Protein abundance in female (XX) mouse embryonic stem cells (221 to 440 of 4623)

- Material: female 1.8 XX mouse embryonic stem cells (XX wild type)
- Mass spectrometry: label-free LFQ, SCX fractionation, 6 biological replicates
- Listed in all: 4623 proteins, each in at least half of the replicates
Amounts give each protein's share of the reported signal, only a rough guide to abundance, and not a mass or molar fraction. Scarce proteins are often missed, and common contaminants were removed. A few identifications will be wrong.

| gene | accession | name | amount (%) | found in |
| --- | --- | --- | --- | --- |
| Acly | Q91V92 | ATP-citrate synthase | 0.09 | 6/6 |
| Tars1 | Q9D0R2 | Threonine--tRNA ligase 1, cytoplasmic | 0.09 | 6/6 |
| Rpl26 | P61255 | Large ribosomal subunit protein uL24 | 0.089 | 6/6 |
| Txn | P10639 | Thioredoxin | 0.088 | 6/6 |
| Adh5 | P28474 | Alcohol dehydrogenase class-3 | 0.088 | 6/6 |
| Rps17 | P63276 | Small ribosomal subunit protein eS17 | 0.088 | 6/6 |
| Prdx4 | O08807 | Peroxiredoxin-4 | 0.088 | 6/6 |
| G3bp1 | P97855 | Ras GTPase-activating protein-binding protein 1 | 0.087 | 6/6 |
| Serbp1 | Q9CY58 | SERPINE1 mRNA-binding protein 1 | 0.086 | 6/6 |
| Rpl18a | P62717 | Large ribosomal subunit protein eL20 | 0.085 | 6/6 |
| Nars1 | Q8BP47 | Asparagine--tRNA ligase, cytoplasmic | 0.084 | 6/6 |
| P4hb | P09103 | Protein disulfide-isomerase | 0.084 | 6/6 |
| Myl6 | Q60605 | Myosin light polypeptide 6 | 0.084 | 6/6 |
| Glo1 | Q9CPU0 | Lactoylglutathione lyase | 0.083 | 6/6 |
| Gsta4 | P24472 | Glutathione S-transferase A4 | 0.083 | 6/6 |
| Psma7 | Q9Z2U0 | Proteasome subunit alpha type-7 | 0.082 | 6/6 |
| Ddb1 | Q3U1J4 | DNA damage-binding protein 1 | 0.081 | 6/6 |
| Yars1 | Q91WQ3 | Tyrosine--tRNA ligase, cytoplasmic | 0.081 | 6/6 |
| Psmc3 | O88685 | 26S proteasome regulatory subunit 6A | 0.081 | 6/6 |
| Rcc2 | Q8BK67 | Protein RCC2 | 0.08 | 6/6 |
| Btf3 | Q64152 | Transcription factor BTF3 | 0.08 | 6/6 |
| Lrpprc | Q6PB66 | Leucine-rich PPR motif-containing protein, mitochondrial | 0.08 | 6/6 |
| Impdh2 | P24547 | Inosine-5'-monophosphate dehydrogenase 2 | 0.08 | 6/6 |
| Rps23 | P62267 | Small ribosomal subunit protein uS12 | 0.08 | 6/6 |
| Cand1 | Q6ZQ38 | Cullin-associated NEDD8-dissociated protein 1 | 0.08 | 6/6 |
| Hnrnpa0 | Q9CX86 | Heterogeneous nuclear ribonucleoprotein A0 | 0.079 | 6/6 |
| Mcm4 | P49717 | DNA replication licensing factor MCM4 | 0.079 | 6/6 |
| Psmd1 | Q3TXS7 | 26S proteasome non-ATPase regulatory subunit 1 | 0.076 | 6/6 |
| Ywhaq | P68254 | 14-3-3 protein theta | 0.076 | 6/6 |
| Mcm6 | P97311 | DNA replication licensing factor MCM6 | 0.075 | 6/6 |
| Aprt | P08030 | Adenine phosphoribosyltransferase | 0.075 | 6/6 |
| Sptan1 | P16546 | Spectrin alpha chain, non-erythrocytic 1 | 0.075 | 6/6 |
| Rpl19 | P84099 | Large ribosomal subunit protein eL19 | 0.075 | 6/6 |
| Eif3a | P23116 | Eukaryotic translation initiation factor 3 subunit A | 0.074 | 6/6 |
| Hmgb2 | P30681 | High mobility group protein B2 | 0.073 | 6/6 |
| Eif3b | Q8JZQ9 | Eukaryotic translation initiation factor 3 subunit B | 0.073 | 6/6 |
| Ddx39a | Q8VDW0 | ATP-dependent RNA helicase DDX39A | 0.073 | 6/6 |
| Eif2s1 | Q6ZWX6 | Eukaryotic translation initiation factor 2 subunit 1 | 0.073 | 6/6 |
| Tardbp | Q921F2 | TAR DNA-binding protein 43 | 0.073 | 6/6 |
| Arhgdia | Q99PT1 | Rho GDP-dissociation inhibitor 1 | 0.073 | 6/6 |
| Rps21 | Q9CQR2 | Small ribosomal subunit protein eS21 | 0.073 | 6/6 |
| Rps5 | P97461 | Small ribosomal subunit protein uS7 | 0.073 | 6/6 |
| Phb2 | O35129 | Prohibitin-2 | 0.073 | 6/6 |
| Gars1 | Q9CZD3 | Glycine--tRNA ligase | 0.072 | 6/6 |
| Tpt1 | P63028 | Translationally-controlled tumor protein | 0.072 | 6/6 |
| Rsl1d1 | Q8BVY0 | Ribosomal L1 domain-containing protein 1 | 0.071 | 6/6 |
| Mcm7 | Q61881 | DNA replication licensing factor MCM7 | 0.071 | 6/6 |
| Xpo1 | Q6P5F9 | Exportin-1 | 0.07 | 6/6 |
| Pdia6 | Q922R8 | Protein disulfide-isomerase A6 | 0.07 | 6/6 |
| Nop56 | Q9D6Z1 | Nucleolar protein 56 | 0.07 | 6/6 |
| Ruvbl1 | P60122 | RuvB-like 1 | 0.07 | 6/6 |
| Supt16h | Q920B9 | FACT complex subunit SPT16 | 0.07 | 6/6 |
| Rpl10 | Q6ZWV3 | Large ribosomal subunit protein uL16 | 0.069 | 6/6 |
| Huwe1 | Q7TMY8 | E3 ubiquitin-protein ligase HUWE1 | 0.069 | 6/6 |
| Sfpq | Q8VIJ6 | Splicing factor, proline- and glutamine-rich | 0.069 | 6/6 |
| Nop2 | Q922K7 | 28S rRNA (cytosine-C(5))-methyltransferase | 0.068 | 6/6 |
| Pdia4 | P08003 | Protein disulfide-isomerase A4 | 0.068 | 6/6 |
| St13 | Q99L47 | Hsc70-interacting protein | 0.068 | 6/6 |
| Actb | P60710 | Actin, cytoplasmic 1 | 0.068 | 6/6 |
| Ywhag | P61982 | 14-3-3 protein gamma | 0.068 | 6/6 |
| Gstp1 | P19157 | Glutathione S-transferase P 1 | 0.068 | 6/6 |
| Vars1 | Q9Z1Q9 | Valine--tRNA ligase | 0.067 | 6/6 |
| Prpf8 | Q99PV0 | Pre-mRNA-processing-splicing factor 8 | 0.067 | 6/6 |
| Dars1 | Q922B2 | Aspartate--tRNA ligase, cytoplasmic | 0.067 | 6/6 |
| Ybx1 | P62960 | Y-box-binding protein 1 | 0.067 | 6/6 |
| Prmt1 | Q9JIF0 | Protein arginine N-methyltransferase 1 | 0.067 | 6/6 |
| Rps20 | P60867 | Small ribosomal subunit protein uS10 | 0.067 | 6/6 |
| Ssb | P32067 | Lupus La protein homolog | 0.066 | 6/6 |
| Psmd11 | Q8BG32 | 26S proteasome non-ATPase regulatory subunit 11 | 0.066 | 6/6 |
| Syncrip | Q7TMK9 | Heterogeneous nuclear ribonucleoprotein Q | 0.066 | 6/6 |
| Usp9x | P70398 | Ubiquitin carboxyl-terminal hydrolase 9X | 0.066 | 6/6 |
| Apex1 | P28352 | DNA repair nuclease/redox regulator APEX1 | 0.066 | 6/6 |
| Taldo1 | Q93092 | Transaldolase | 0.066 | 6/6 |
| Gmps | Q3THK7 | GMP synthase [glutamine-hydrolyzing] | 0.065 | 6/6 |
| Eif4g1 | Q6NZJ6 | Eukaryotic translation initiation factor 4 gamma 1 | 0.064 | 6/6 |
| Ola1 | Q9CZ30 | Obg-like ATPase 1 | 0.064 | 6/6 |
| Lrrc59 | Q922Q8 | Leucine-rich repeat-containing protein 59 | 0.063 | 6/6 |
| Ranbp2 | Q9ERU9 | E3 SUMO-protein ligase RanBP2 | 0.063 | 6/6 |
| Kars1 | Q99MN1 | Lysine--tRNA ligase | 0.062 | 6/6 |
| Snu13 | Q9D0T1 | NHP2-like protein 1 | 0.062 | 6/6 |
| Psma6 | Q9QUM9 | Proteasome subunit alpha type-6 | 0.062 | 6/6 |
| U2af2 | P26369 | Splicing factor U2AF 65 kDa subunit | 0.062 | 6/6 |
| Idh2 | P54071 | Isocitrate dehydrogenase [NADP], mitochondrial | 0.062 | 6/6 |
| Tpr | F6ZDS4 | Nucleoprotein TPR | 0.061 | 6/6 |
| Eif3e | P60229 | Eukaryotic translation initiation factor 3 subunit E | 0.061 | 6/6 |
| Pebp1 | P70296 | Phosphatidylethanolamine-binding protein 1 | 0.061 | 6/6 |
| Uba2 | Q9Z1F9 | SUMO-activating enzyme subunit 2 | 0.061 | 6/6 |
| Ahnak | E9Q616 | AHNAK nucleoprotein | 0.061 | 6/6 |
| Eif3l | Q8QZY1 | Eukaryotic translation initiation factor 3 subunit L | 0.061 | 6/6 |
| Mcm2 | P97310 | DNA replication licensing factor MCM2 | 0.061 | 6/6 |
| Nsun2 | Q1HFZ0 | RNA cytosine C(5)-methyltransferase NSUN2 | 0.06 | 6/6 |
| Rif1 | Q6PR54 | Telomere-associated protein RIF1 | 0.06 | 6/6 |
| Usp7 | Q6A4J8 | Ubiquitin carboxyl-terminal hydrolase 7 | 0.06 | 6/6 |
| Fus | P56959 | RNA-binding protein FUS | 0.06 | 6/6 |
| Srm | Q64674 | Spermidine synthase | 0.059 | 6/6 |
| Ppp1ca | P62137 | Serine/threonine-protein phosphatase PP1-alpha catalytic subunit | 0.059 | 6/6 |
| Rpl28 | P41105 | Large ribosomal subunit protein eL28 | 0.059 | 6/6 |
| Ranbp1 | P34022 | Ran-specific GTPase-activating protein | 0.059 | 6/6 |
| Hdgf | P51859 | Hepatoma-derived growth factor | 0.058 | 6/6 |
| Hmgb1 | P63158 | High mobility group protein B1 | 0.058 | 6/6 |
| Ctnna1 | P26231 | Catenin alpha-1 | 0.058 | 6/6 |
| Sptbn1 | Q62261 | Spectrin beta chain, non-erythrocytic 1 | 0.058 | 6/6 |
| Sars1 | P26638 | Serine--tRNA ligase, cytoplasmic | 0.058 | 6/6 |
| Ddx1 | Q91VR5 | ATP-dependent RNA helicase DDX1 | 0.058 | 6/6 |
| Aldh9a1 | Q9JLJ2 | 4-trimethylaminobutyraldehyde dehydrogenase | 0.057 | 6/6 |
| Psmc2 | P46471 | 26S proteasome regulatory subunit 7 | 0.057 | 6/6 |
| Hcfc1 | Q61191 | Host cell factor 1 | 0.056 | 6/6 |
| Hk2 | O08528 | Hexokinase-2 | 0.056 | 6/6 |
| Nudc | O35685 | Nuclear migration protein nudC | 0.056 | 6/6 |
| Psma5 | Q9Z2U1 | Proteasome subunit alpha type-5 | 0.056 | 6/6 |
| Etf1 | Q8BWY3 | Eukaryotic peptide chain release factor subunit 1 | 0.055 | 6/6 |
| Aco2 | Q99KI0 | Aconitate hydratase, mitochondrial | 0.055 | 6/6 |
| Vdac2 | Q60930 | Non-selective voltage-gated ion channel VDAC2 | 0.055 | 6/6 |
| Cars1 | Q9ER72 | Cysteine--tRNA ligase, cytoplasmic | 0.055 | 6/6 |
| Msn | P26041 | Moesin | 0.055 | 6/6 |
| Atp2a2 | O55143 | Sarcoplasmic/endoplasmic reticulum calcium ATPase 2 | 0.055 | 6/6 |
| Rpl38 | Q9JJI8 | Large ribosomal subunit protein eL38 | 0.053 | 6/6 |
| Eif3c | Q8R1B4 | Eukaryotic translation initiation factor 3 subunit C | 0.053 | 6/6 |
| Sub1 | P11031 | Activated RNA polymerase II transcriptional coactivator p15 | 0.053 | 6/6 |
| Ruvbl2 | Q9WTM5 | RuvB-like 2 | 0.053 | 6/6 |
| Eif4a3 | Q91VC3 | Eukaryotic initiation factor 4A-III | 0.053 | 6/6 |
| Banf1 | O54962 | Barrier-to-autointegration factor | 0.053 | 6/6 |
| Rpl35 | Q6ZWV7 | Large ribosomal subunit protein uL29 | 0.053 | 6/6 |
| Fh | P97807 | Fumarate hydratase, mitochondrial | 0.052 | 6/6 |
| Atp5po | Q9DB20 | ATP synthase peripheral stalk subunit OSCP, mitochondrial | 0.052 | 6/6 |
| Heatr1 | G3X9B1 | HEAT repeat-containing protein 1 | 0.052 | 6/6 |
| Psmc5 | P62196 | 26S proteasome regulatory subunit 8 | 0.052 | 6/6 |
| Nop58 | Q6DFW4 | Nucleolar protein 58 | 0.052 | 6/6 |
| Anp32b | Q9EST5 | Acidic leucine-rich nuclear phosphoprotein 32 family member B | 0.052 | 6/6 |
| Npm3 | Q9CPP0 | Nucleoplasmin-3 | 0.052 | 6/6 |
| Cul4b | A2A432 | Cullin-4B | 0.052 | 6/6 |
| Iqgap1 | Q9JKF1 | Ras GTPase-activating-like protein IQGAP1 | 0.051 | 6/6 |
| Prps1 | Q9D7G0 | Ribose-phosphate pyrophosphokinase 1 | 0.051 | 6/6 |
| Adss2 | P46664 | Adenylosuccinate synthetase isozyme 2 | 0.051 | 6/6 |
| Pgd | Q9DCD0 | 6-phosphogluconate dehydrogenase, decarboxylating | 0.051 | 6/6 |
| Snrnp200 | Q6P4T2 | U5 small nuclear ribonucleoprotein 200 kDa helicase | 0.051 | 6/6 |
| Atp1a1 | Q8VDN2 | Sodium/potassium-transporting ATPase subunit alpha-1 | 0.051 | 6/6 |
| Dhx15 | O35286 | ATP-dependent RNA helicase DHX15 | 0.051 | 6/6 |
| Hnrnpr | Q8VHM5 | Heterogeneous nuclear ribonucleoprotein Q | 0.051 | 6/6 |
| Prep | Q9QUR6 | Prolyl endopeptidase | 0.051 | 6/6 |
| Mat2a | Q3THS6 | S-adenosylmethionine synthase isoform type-2 | 0.05 | 6/6 |
| Cad | B2RQC6 | Multifunctional protein CAD | 0.05 | 6/6 |
| Cnn3 | Q9DAW9 | Calponin-3 | 0.05 | 6/6 |
| Pdcd11 | Q6NS46 | Protein RRP5 homolog | 0.05 | 6/6 |
| Etfa | Q99LC5 | Electron transfer flavoprotein subunit alpha, mitochondrial | 0.049 | 6/6 |
| Erh | P84089 | Enhancer of rudimentary homolog | 0.049 | 6/6 |
| Gcn1 | E9PVA8 | Stalled ribosome sensor GCN1 | 0.049 | 6/6 |
| Csde1 | Q91W50 | Cold shock domain-containing protein E1 | 0.049 | 6/6 |
| Rpl36 | P47964 | Large ribosomal subunit protein eL36 | 0.049 | 6/6 |
| Rps26 | P62855 | Small ribosomal subunit protein eS26 | 0.049 | 6/6 |
| Rangap1 | P46061 | Ran GTPase-activating protein 1 | 0.049 | 6/6 |
| Sf3b1 | Q99NB9 | Splicing factor 3B subunit 1 | 0.049 | 6/6 |
| Dpy30 | Q99LT0 | Protein dpy-30 homolog | 0.049 | 6/6 |
| H2az2/H2az1 | Q3THW5 | Histone H2A.V | 0.049 | 6/6 |
| Got1 | P05201 | Aspartate aminotransferase, cytoplasmic | 0.049 | 6/6 |
| Psma2 | P49722 | Proteasome subunit alpha type-2 | 0.049 | 6/6 |
| Psmc6 | P62334 | 26S proteasome regulatory subunit 10B | 0.049 | 6/6 |
| Rpn1 | Q91YQ5 | Dolichyl-diphosphooligosaccharide--protein glycosyltransferase subunit 1 | 0.049 | 6/6 |
| Tln1 | P26039 | Talin-1 | 0.049 | 6/6 |
| Psmd12 | Q9D8W5 | 26S proteasome non-ATPase regulatory subunit 12 | 0.048 | 6/6 |
| Rpl35a | O55142 | Large ribosomal subunit protein eL33 | 0.048 | 6/6 |
| Hat1 | Q8BY71 | Histone acetyltransferase type B catalytic subunit | 0.048 | 6/6 |
| Ppib | P24369 | Peptidyl-prolyl cis-trans isomerase B | 0.048 | 6/6 |
| Glud1 | P26443 | Glutamate dehydrogenase 1, mitochondrial | 0.048 | 6/6 |
| Umps | P13439 | Uridine 5'-monophosphate synthase | 0.048 | 6/6 |
| Map4 | P27546 | Microtubule-associated protein 4 | 0.048 | 6/6 |
| Pdhb | Q9D051 | Pyruvate dehydrogenase E1 component subunit beta, mitochondrial | 0.048 | 6/6 |
| Ssrp1 | Q08943 | FACT complex subunit SSRP1 | 0.048 | 6/6 |
| Txnl1 | Q8CDN6 | Thioredoxin-like protein 1 | 0.047 | 6/6 |
| Fubp3 | Q3TIX6 | Far upstream element (FUSE) binding protein 3 | 0.047 | 6/6 |
| Mdh1 | P14152 | Malate dehydrogenase, cytoplasmic | 0.047 | 6/6 |
| Upp1 | P52624 | Uridine phosphorylase 1 | 0.047 | 6/6 |
| Serpinh1 | P19324 | Serpin H1 | 0.047 | 6/6 |
| Snrpd1 | P62315 | Small nuclear ribonucleoprotein Sm D1 | 0.047 | 6/6 |
| Eif3m | Q99JX4 | Eukaryotic translation initiation factor 3 subunit M | 0.047 | 6/6 |
| Nedd4 | P46935 | E3 ubiquitin-protein ligase NEDD4 | 0.047 | 6/6 |
| Mars1 | Q68FL6 | Methionine--tRNA ligase, cytoplasmic | 0.046 | 6/6 |
| Fubp1 | Q91WJ8 | Far upstream element-binding protein 1 | 0.046 | 6/6 |
| Khsrp | Q3U0V1 | Far upstream element-binding protein 2 | 0.046 | 6/6 |
| Eftud2 | O08810 | 116 kDa U5 small nuclear ribonucleoprotein component | 0.046 | 6/6 |
| Chd4 | Q6PDQ2 | Chromodomain-helicase-DNA-binding protein 4 | 0.046 | 6/6 |
| Fxr1 | Q61584 | RNA-binding protein FXR1 | 0.046 | 6/6 |
| Snd1 | Q78PY7 | Staphylococcal nuclease domain-containing protein 1 | 0.046 | 6/6 |
| Tufm | Q8BFR5 | Elongation factor Tu, mitochondrial | 0.046 | 6/6 |
| Eif5 | P59325 | Eukaryotic translation initiation factor 5 | 0.046 | 6/6 |
| Rps28 | P62858 | Small ribosomal subunit protein eS28 | 0.045 | 6/6 |
| Cd9 | P40240 | CD9 antigen | 0.045 | 6/6 |
| Atp5pb | Q9CQQ7 | ATP synthase peripheral stalk subunit b, mitochondrial | 0.045 | 6/6 |
| Anp32a | O35381 | Acidic leucine-rich nuclear phosphoprotein 32 family member A | 0.045 | 6/6 |
| Rps15 | P62843 | Small ribosomal subunit protein uS19 | 0.044 | 6/6 |
| Srsf1 | Q6PDM2 | Serine/arginine-rich splicing factor 1 | 0.044 | 6/6 |
| Macf1 | Q9QXZ0 | Microtubule-actin cross-linking factor 1, isoforms 1/2/3/4 | 0.044 | 6/6 |
| Slc25a3 | Q8VEM8 | Solute carrier family 25 member 3 | 0.044 | 6/6 |
| G3bp2 | P97379 | Ras GTPase-activating protein-binding protein 2 | 0.044 | 6/6 |
| Srsf3 | P84104 | Serine/arginine-rich splicing factor 3 | 0.044 | 6/6 |
| Fbl | P35550 | rRNA 2'-O-methyltransferase fibrillarin | 0.044 | 6/6 |
| Sf3b3 | Q921M3 | Splicing factor 3B subunit 3 | 0.044 | 6/6 |
| Fn1 | P11276 | Fibronectin | 0.044 | 6/6 |
| Ube2n | P61089 | Ubiquitin-conjugating enzyme E2 N | 0.044 | 6/6 |
| Hyou1 | Q9JKR6 | Hypoxia up-regulated protein 1 | 0.044 | 6/6 |
| Got2 | P05202 | Aspartate aminotransferase, mitochondrial | 0.043 | 6/6 |
| Tigar | Q8BZA9 | Fructose-2,6-bisphosphatase TIGAR | 0.043 | 6/6 |
| Psip1 | Q99JF8 | PC4 and SFRS1-interacting protein | 0.043 | 6/6 |
| Srrm2 | Q8BTI8 | Serine/arginine repetitive matrix protein 2 | 0.043 | 6/6 |
| Ddx18 | Q8K363 | ATP-dependent RNA helicase DDX18 | 0.043 | 6/6 |
| Lig1 | P37913 | DNA ligase 1 | 0.043 | 6/6 |
| Puf60 | Q3UEB3 | Poly(U)-binding-splicing factor PUF60 | 0.043 | 6/6 |
| Stmn2 | P55821 | Stathmin-2 | 0.042 | 6/6 |
| Psmc1 | P62192 | 26S proteasome regulatory subunit 4 | 0.042 | 6/6 |
| Ifi207 | E9Q3L4 | Interferon activated gene 207 | 0.042 | 4/6 |
| Cs | Q9CZU6 | Citrate synthase, mitochondrial | 0.042 | 6/6 |
| Eif3d | O70194 | Eukaryotic translation initiation factor 3 subunit D | 0.042 | 6/6 |
| Tcea1 | P10711 | Transcription elongation factor A protein 1 | 0.042 | 6/6 |
| Abcf2 | Q99LE6 | ATP-binding cassette sub-family F member 2 | 0.042 | 6/6 |
| Abce1 | P61222 | ATP-binding cassette sub-family E member 1 | 0.042 | 6/6 |
| Tnpo1 | Q8BFY9 | Transportin-1 | 0.042 | 6/6 |
| Psmb1 | O09061 | Proteasome subunit beta type-1 | 0.042 | 6/6 |
| Septin1 | P42209 | Septin-1 | 0.041 | 6/6 |
| Psmd7 | P26516 | 26S proteasome non-ATPase regulatory subunit 7 | 0.041 | 6/6 |
| Slc3a2 | P10852 | Amino acid transporter heavy chain SLC3A2 | 0.041 | 6/6 |